ACBI3 versus its inactive control compound in human GP2d colorectal cancer cells at 50 nM

ACBI3 is a PROTAC that degrades oncogenic KRAS by bringing it to the VHL ubiquitin ligase. Compound 8 is a matched negative-control molecule that does not act as a degrader, so comparing the two at the same concentration separates effects of KRAS degradation from general effects of the chemical scaffold. KRAS-mutant GP2d colorectal cancer cells were treated with 50 nM of either compound and analysed by tandem-mass-tag proteomics.

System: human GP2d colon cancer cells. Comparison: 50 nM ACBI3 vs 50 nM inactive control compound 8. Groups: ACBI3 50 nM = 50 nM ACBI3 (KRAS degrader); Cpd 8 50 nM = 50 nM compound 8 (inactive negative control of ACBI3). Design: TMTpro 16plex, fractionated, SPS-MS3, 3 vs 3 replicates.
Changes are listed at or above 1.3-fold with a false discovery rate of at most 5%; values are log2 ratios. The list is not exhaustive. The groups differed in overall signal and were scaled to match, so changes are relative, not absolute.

Of 6725 proteins tested, 1 was higher and 1 lower in “ACBI3 50 nM” than in “Cpd 8 50 nM”.

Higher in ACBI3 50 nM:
gene,log2_fold_change,replicates_agreeing,q
RHOB,+0.9,3/3,0.04

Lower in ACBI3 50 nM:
gene_name,log2_fold_change,replicates_agreeing,q
KRAS,-2.2,3/3,0.006

KRAS is strongly reduced by the degrader relative to the control compound, while the control leaves KRAS near vehicle levels, confirming that the loss depends on the degrader's ligase-recruiting activity. RhoB rises.